Kcnj2 (Inward rectifier potassium channel 2), Mus musculus

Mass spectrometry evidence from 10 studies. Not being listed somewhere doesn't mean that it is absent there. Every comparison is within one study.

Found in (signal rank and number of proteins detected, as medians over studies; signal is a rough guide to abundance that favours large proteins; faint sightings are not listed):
N9 microglia — #3300 of 6300 (1 study)
tenocytes — #3300 of 6200 (1 study)
microglia — #4300 of 7400 (1 study)
IMG microglial cells — #4600 of 7300 (1 study)
embryonic fibroblasts — #5400 of 9000 (1 study)

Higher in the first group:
APP NL-G-F knock-in vs wild type, 12 months old, in CD11b-positive microglia isolated from cerebrum of mice: 3.6× (n=3)

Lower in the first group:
interleukin-4 (24 h) vs untreated, in wild type cells, in immortalized adult-derived mouse microglial (IMG) cells: 2.2× (n=3)
interleukin-4 (24 h) vs untreated, in Kdm5b knockout cells, in immortalized adult-derived mouse microglial (IMG) cells: 2.4× (n=3)

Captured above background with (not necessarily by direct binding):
PSD95 intrabody-TurboID vs control TurboID, wild-type mice, 1 month, in biotinylated proteins captured from hippocampal CA1 pyramidal neurons of mice: 3.9× (n=4)
PSD95 intrabody-TurboID vs control TurboID, AppNL-G-F mice, 6 months, in biotinylated proteins captured from hippocampal CA1 pyramidal neurons of mice: 5.3× (n=4)
PSD95-TurboID in stratum radiatum vs control TurboID, in biotinylated proteins captured from hippocampal CA1 of mice: 3.8× (n=4)
PSD95 intrabody-TurboID vs control TurboID, in biotinylated proteins captured from hippocampal CA1 pyramidal neurons of mice: 8.2× (n=4)
PSD95-FLAG pull-down vs no-FLAG control, in anti-FLAG pull-downs from hippocampus of P150 mice: quantified only in P150 hippocampus WT (n=3)
PSD-targeted TurboID vs cytoplasmic TurboID, in streptavidin pull-downs from somatosensory cortex of Tlx3-Cre mice (layer 5 IT neurons): 4.8× (n=3)